**MGAL_10B055358 (RNA helicase) in Mytilus galloprovincialis [A0A8B6C6W9]**

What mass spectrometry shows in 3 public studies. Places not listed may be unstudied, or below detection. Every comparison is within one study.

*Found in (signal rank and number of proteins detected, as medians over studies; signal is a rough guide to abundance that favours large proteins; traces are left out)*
  oocytes  #110 of 2700 (1 study)
  gill  #150 of 3600 (1 study)
  hemocytes  #150 of 1100 (1 study)